== Homo sapiens FGB (Fibrinogen beta chain) [P02675] (entries 1 to 224 of 449) ==

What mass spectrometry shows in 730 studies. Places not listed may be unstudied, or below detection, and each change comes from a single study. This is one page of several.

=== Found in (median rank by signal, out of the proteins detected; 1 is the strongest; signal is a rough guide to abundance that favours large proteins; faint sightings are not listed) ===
* pleura | #4 of 5500 (1 study)
* craniopharyngioma | #5 of 3600 (1 study)
* decidua | #5 of 1900 (1 study)
* placental villi | #7 of 3200 (1 study)
* placental villi (Homo sapiens with Zika virus) | #10 of 3200 (1 study)
* adrenal medulla | #9 of 2400 (1 study)
* thrombus | #10 of 1800 (2 studies, 7 to 13)
* skull | #16 of 4200 (2 studies, 7 to 25)
* bile | #12 of 2000 (2 studies, 7 to 16)
* blood platelets | #13 of 2600 (4 studies, 8 to 16)
* lymph node perfusate | #10 of 1500 (1 study)
* medulloblastoma tumor | #24 of 8300 (1 study)
* metastatic pancreatic ductal adenocarcinoma tumor | #23 of 7000 (1 study)
* platelets | #16 of 3100 (7 studies, 8 to 51)
* abdominal aorta | #8 of 600 (1 study)
* cord blood plasma | #4 of 150 (1 study)
* occipital artery | #22 of 4200 (1 study)
* jaw bone | #5 of 190 (1 study)
* mural thrombus | #16 of 1700 (1 study)
* liver metastasis | #33 of 7000 (1 study)
* vestibular schwannoma | #10 of 530 (1 study)
* ovarian carcinoma | #30 of 4400 (1 study)
* aortic valve | #28 of 3800 (1 study)
* femoral artery | #28 of 3600 (1 study)
* wound fluid | #13 of 750 (1 study)
* carotid atherosclerotic plaque | #27 of 3000 (2 studies, 16 to 38)
* glioblastoma | #22 of 2000 (4 studies, 6 to 31)
* drain fluid | #19 of 1500 (1 study)
* sonicate fluid | #22 of 1900 (2 studies, 2 to 41)
* blood plasma | #9 of 310 (80 studies, middle half 8 to 15)
* intervertebral disc (Homo sapiens with Mycobacterium tuberculosis) | #19 of 1400 (1 study)
* spleen | #32 of 3200 (1 study)
* vertebra | #43 of 5700 (1 study)
* articular cartilage | #36 of 3800 (2 studies, 24 to 47)
* chorionic villi | #20 of 1100 (2 studies, 10 to 29)
* pancreatic tumor | #42 of 5100 (4 studies, 33 to 57)
* pelvis | #44 of 5400 (1 study)
* cerebral thrombus | #14 of 530 (1 study)
* seroma fluid | #9 of 210 (1 study)
* exhaled breath condensate | #11 of 270 (1 study)
* head and neck squamous cell carcinoma tumor | #64 of 9200 (1 study)
* breast | #32 of 2300 (6 studies, 20 to 87)
* kidney perfusate | #12 of 310 (1 study)
* blood | #21 of 950 (3 studies, 13 to 140)
* Burkitt lymphoma tumor | #48 of 4900 (1 study)
* olfactory mucosa | #42 of 3300 (1 study)
* melanoma | #57 of 6100 (2 studies)
* subcutaneous adipose tissue | #47 of 3900 (3 studies, 15 to 49)
* blood plasma (Homo sapiens with Severe acute respiratory syndrome coronavirus 2) | #13 of 290 (1 study)
* gingival crevicular fluid (Homo sapiens with microbial community) | #38 of 2500 (1 study)
* pancreatic stroma | #35 of 2000 (1 study)
* oral squamous cell carcinoma | #53 of 4600 (1 study)
* skull bone marrow | #52 of 4300 (1 study)
* medulloblastoma | #76 of 7700 (2 studies, 21 to 130)
* surgical drain fluid | #37 of 1700 (1 study)
* nasal secretions | #34 of 1400 (1 study)
* temporal artery | #63 of 4200 (1 study)
* melanoma tumor | #51 of 2700 (1 study)
* thoracic aorta | #81 of 6800 (1 study)
* exhaled breath condensate (Homo sapiens with Mycobacterium tuberculosis) | #16 of 240 (1 study)
* anus | #52 of 2600 (1 study)
* gingival crevicular fluid | #31 of 880 (1 study)
* ovary | #51 of 2300 (1 study)
* tonsil | #65 of 3600 (2 studies, 38 to 92)
* sural nerve | #33 of 920 (1 study)
* bronchoalveolar lavage fluid (Homo sapiens with Severe acute respiratory syndrome coronavirus 2) | #30 of 720 (1 study)
* lung tumor | #77 of 4700 (5 studies, 31 to 130)
* pancreatic tumor stroma | #49 of 1900 (1 study)
* peripheral nerve | #24 of 450 (1 study)
* carotid artery | #40 of 1200 (2 studies, 24 to 56)
* kidney tubulointerstitium | #96 of 6800 (1 study)
* mitral valve | #50 of 1900 (2 studies, 41 to 60)
* lung | #66 of 3100 (11 studies, middle half 42 to 84)
* coronary artery | #36 of 880 (1 study)
* tumor interstitial fluid | #45 of 1400 (2 studies, 35 to 55)
* gingiva | #46 of 1400 (1 study)
* follicular fluid | #30 of 590 (2 studies, 19 to 42)
* liver spheroids | #78 of 3700 (2 studies, 60 to 96)
* paraganglioma | #80 of 3500 (1 study)
* synovial fluid | #25 of 310 (3 studies, 15 to 31)
* urinary bladder | #79 of 3100 (2 studies, 54 to 100)
* mammary gland | #44 of 950 (1 study)
* kidney stone | #29 of 400 (1 study)
* CD34+ bone marrow cells | #93 of 4100 (1 study)
* ovarian tumor | #130 of 7300 (3 studies, 54 to 190)
* dermis | #63 of 1800 (2 studies, 42 to 84)
* cerebrospinal fluid (Homo sapiens with Streptococcus pneumoniae) | #19 of 160 (1 study)
* glomeruli | #42 of 790 (5 studies, 33 to 180)
* colon submucosa/wall | #83 of 3000 (1 study)
* epithelium overlying fibroblastic foci | #76 of 2500 (1 study)
* glomerulus | #62 of 1600 (6 studies, 37 to 69)
* colon mucosa | #96 of 3700 (4 studies, 95 to 100)
* adrenal gland | #130 of 6300 (3 studies, 45 to 410)
* liver perfusate | #21 of 170 (1 study)
* prostate tumor xenograft | #63 of 1500 (1 study)
* visceral adipose tissue | #78 of 2300 (3 studies, 73 to 960)
* lymph node | #74 of 2000 (1 study)
* oral squamous cell carcinoma tissue | #68 of 1700 (1 study)
* colorectal tumor | #110 of 4000 (5 studies, 47 to 170)
* glioblastoma tumor | #96 of 3100 (1 study)
* thyroid | #76 of 1900 (3 studies, 27 to 140)
* bronchoalveolar lavage fluid | #74 of 1800 (5 studies, 36 to 290)
* synovial membrane | #140 of 7000 (1 study)
* skin | #76 of 1900 (16 studies, middle half 48 to 130)
* uterine fluid | #87 of 2400 (1 study)
* skeletal muscle interstitial fluid | #35 of 380 (1 study)
* vertebra bone marrow | #140 of 5400 (1 study)
* ocular surface | #79 of 1600 (1 study)
* white blood cells | #93 of 2100 (2 studies, 29 to 160)
* prostate | #100 of 2500 (5 studies, 80 to 1400)
* intervertebral disc | #56 of 750 (2 studies, 36 to 76)
* rectal cancer | #130 of 4000 (1 study)
* uterosacral ligament | #61 of 870 (1 study)
* left atrial appendage | #100 of 2200 (1 study)
* nasal mucosa | #110 of 2400 (2 studies, 60 to 160)
* right atrium | #170 of 5200 (2 studies, 150 to 190)
* saliva (microbial community with Homo sapiens) | #84 of 1200 (2 studies, 80 to 88)
* lymph | #38 of 250 (1 study)
* infrarenal aorta | #120 of 2300 (1 study)
* pelvis bone marrow | #180 of 5500 (1 study)
* colon | #150 of 3500 (10 studies, middle half 58 to 220)
* seminal vesicle | #100 of 1800 (1 study)
* myocardium | #130 of 2800 (1 study)
* red blood cells | #58 of 550 (3 studies, 42 to 170)
* high-grade glioma | #150 of 3500 (2 studies, 19 to 270)
* intestine | #120 of 2400 (2 studies, 85 to 160)
* pancreatic neuroendocrine neoplasm | #210 of 7000 (1 study)
* cerebrospinal fluid | #68 of 680 (34 studies, middle half 51 to 92)
* articular cartilage superficial zone | #29 of 120 (1 study)
* breast tumor | #150 of 3100 (8 studies, middle half 64 to 160)
* ileum | #160 of 3500 (1 study)
* alveoli | #100 of 1400 (1 study)
* left atrium | #200 of 5300 (1 study)
* vertebral bone | #53 of 360 (1 study)
* trigeminal ganglion | #140 of 2300 (1 study)
* thyroid gland | #180 of 4000 (3 studies, 100 to 940)
* Ewing sarcoma xenograft tumors (Homo sapiens with Mus musculus) | #220 of 5600 (1 study)
* meninges | #150 of 2800 (2 studies, 21 to 290)
* dermal interstitial fluid | #110 of 1300 (1 study)
* peripheral blood mononuclear cells | #230 of 5900 (3 studies, 57 to 1400)
* fibroblastic foci | #130 of 2000 (2 studies, 84 to 180)
* kidney tubules | #210 of 5000 (1 study)
* appendix | #140 of 2000 (1 study)
* vertebral bone marrow | #84 of 760 (1 study)
* upper respiratory tract swabs (Homo sapiens with Severe acute respiratory syndrome coronavirus 2) | #110 of 1200 (1 study)
* amniotic fluid | #130 of 1700 (2 studies, 120 to 140)
* outer annulus fibrosus | #120 of 1500 (1 study)
* anterior lens capsule | #240 of 5500 (1 study)
* entorhinal cortex | #220 of 4800 (1 study)
* tumor | #260 of 6200 (1 study)
* pancreatic tumor epithelium | #180 of 3200 (1 study)
* cervix | #70 of 460 (1 study)
* tear fluid | #150 of 2100 (8 studies, middle half 120 to 210)
* vitreous humor | #82 of 600 (4 studies, 75 to 140)
* iris | #180 of 2800 (1 study)
* CA1 region of hippocampus | #250 of 5300 (1 study)
* tooth dentine | #38 of 120 (1 study)
* amnion | #160 of 2100 (1 study)
* peritoneum | #64 of 320 (1 study)
* hepatocyte spheroids | #200 of 3200 (3 studies, 70 to 360)
* kidney | #190 of 2800 (8 studies, middle half 110 to 320)
* metastatic tumor | #160 of 2100 (1 study)
* lung adenocarcinoma | #250 of 4800 (2 studies, 130 to 370)
* intermediate monocytes | #230 of 4100 (1 study)
* saliva | #84 of 540 (15 studies, middle half 76 to 120)
* liver | #250 of 4700 (21 studies, middle half 210 to 330)
* right atrial appendage | #250 of 3900 (1 study)
* bile duct | #230 of 2800 (2 studies, 36 to 420)
* dental pulp | #130 of 870 (1 study)
* brain | #280 of 3800 (5 studies, 130 to 1300)
* tear fluid and conjunctival cells | #150 of 1100 (1 study)
* mature scar | #180 of 1400 (1 study)
* intracranial artery | #99 of 420 (1 study)
* jejunum | #62 of 160 (1 study)
* tubulointerstitium | #180 of 1300 (1 study)
* premotor cortex | #310 of 3700 (1 study)
* heart | #230 of 2000 (5 studies, 140 to 690)
* lung alveoli | #220 of 1700 (1 study)
* sputum | #160 of 960 (5 studies, 19 to 470)
* gastric tumor stroma | #210 of 1500 (1 study)
* type 2 skeletal muscle fibers | #240 of 1900 (1 study)
* left ventricle | #400 of 5000 (5 studies, 320 to 480)
* Huh7 xenograft tumor (Homo sapiens with Mus musculus) | #370 of 4400 (1 study)
* type 1 skeletal muscle fibers | #240 of 1900 (1 study)
* skeletal muscle | #260 of 2100 (17 studies, middle half 190 to 560)
* pancreas | #350 of 3600 (6 studies, 220 to 1700)
* placenta | #260 of 2000 (2 studies, 100 to 430)
* esophagus | #310 of 2800 (6 studies, 24 to 780)
* muscle-tendon tissue | #320 of 3000 (1 study)
* exocrine pancreas parenchyma | #300 of 2500 (1 study)
* aqueous humor | #160 of 740 (6 studies, 120 to 280)
* liver microtissues | #220 of 1300 (1 study)
* cerebellum | #380 of 3700 (5 studies, 250 to 2000)
* perirhinal cortex | #440 of 4900 (1 study)
* primary hepatocytes | #470 of 5400 (2 studies, 420 to 510)
* heart left ventricle | #360 of 3100 (5 studies, 240 to 960)
* breast lobules | #190 of 900 (1 study)
* hippocampus | #420 of 4200 (3 studies, 400 to 1400)
* kidney cortex | #380 of 3100 (3 studies, 200 to 430)
* blood serum | #140 of 400 (15 studies, middle half 71 to 220)
* brainstem | #440 of 4000 (1 study)
* motor cortex | #380 of 3000 (1 study)
* meningioma | #230 of 1100 (3 studies, 16 to 850)
* frontal cortex | #430 of 3500 (6 studies, 230 to 830)
* colorectal adenoma | #520 of 5200 (2 studies, 460 to 590)
* olfactory bulb | #400 of 3000 (2 studies, 350 to 450)
* ileal surface epithelium | #250 of 1100 (1 study)
* dorsolateral prefrontal cortex | #420 of 2800 (1 study)
* occipital cortex | #510 of 3800 (1 study)
* honeycomb cyst airway | #490 of 3500 (1 study)
* jejunal mucosa | #670 of 6400 (1 study)
* feces | #210 of 610 (1 study)
* blood neutrophils | #520 of 3500 (4 studies, 72 to 1600)
* cardiac organoids | #550 of 3900 (1 study)
* dental plaque (microbial community with Homo sapiens) | #440 of 2500 (1 study)
* temporal lobe | #550 of 3800 (1 study)
* esophageal epithelium | #450 of 2500 (1 study)
* arterial media | #230 of 670 (1 study)
* proximal colon | #360 of 1600 (1 study)
* interventricular septum | #680 of 5400 (1 study)
* gastric tumor tissue immune cells | #370 of 1600 (1 study)
* teratoma | #550 of 3400 (1 study)
* distal colon | #380 of 1600 (1 study)
* Merkel cell carcinoma xenograft tumor (Homo sapiens with Mus musculus) | #1000 of 11000 (1 study)